## Protein changes in Synechococcus sp. WH8102 after cyanophage infection

Cyanophages are lytic viruses that infect marine cyanobacteria such as Synechococcus. Some cells resist: either the phage fails to enter, or it enters and its infection cycle is halted inside the cell. This comparison contrasts whole-cell proteins of WH8102 cultures exposed to a cyanophage with those of uninfected cultures.

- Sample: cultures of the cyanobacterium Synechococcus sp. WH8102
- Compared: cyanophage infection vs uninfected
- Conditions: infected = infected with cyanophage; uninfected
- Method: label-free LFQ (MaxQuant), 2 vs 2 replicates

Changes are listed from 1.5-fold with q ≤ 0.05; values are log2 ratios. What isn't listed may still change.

Of 1250 proteins compared, 7 were higher and 7 lower in “infected” than in “uninfected”.

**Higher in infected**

| id | protein | log2 fold change | same direction in | q |
| --- | --- | --- | --- | --- |
| gi|499441179 | RNA polymerase sigma factor RpoD | +0.8 | 2/2 | 0.0008 |
| gi|33632144 | SwmA-cell surface protein required for swimming motility | +0.7 | 2/2 | 0.01 |

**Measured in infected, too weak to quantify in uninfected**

| id | name | replicates detected |
| --- | --- | --- |
| gi|499441344 | DUF4278 domain-containing protein | 2/2 |
| gi|499440752 | hypothetical protein | 2/2 |
| gi|1105112674 | DUF4278 domain-containing protein | 2/2 |
| gi|499441839 | DUF4278 domain-containing protein | 2/2 |
| gi|499441613 | molecular chaperone DnaJ | 2/2 |

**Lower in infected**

| gene or accession | description | log2 fold change | same direction in | q |
| --- | --- | --- | --- | --- |
| gi|499440909 | DNA-directed RNA polymerase sigma-70 factor | -2.8 | 2/2 | 0.02 |
| gi|755154659 | hypothetical protein | -1.8 | 2/2 | 0.0008 |
| gi|499439717 | hypothetical protein | -1.6 | 2/2 | 0.0006 |
| gi|499441496 | hypothetical protein | -1.4 | 2/2 | 0.002 |
| gi|499440918 | hypothetical protein | -1.3 | 2/2 | 0.0006 |
| gi|499441021 | RNA polymerase sigma factor, RpoD/SigA family | -1.2 | 2/2 | 0.001 |
| gi|499440221 | magnesium chelatase subunit H | -0.6 | 2/2 | 0.02 |

Sigma factors, which direct RNA polymerase to particular sets of promoters, shift in both directions: RpoD rises about 1.8-fold, while another sigma-70 factor falls about 6.8-fold and an RpoD/SigA-family factor falls about 2.3-fold. Three DUF4278 domain proteins and the chaperone DnaJ are detected only in infected cultures.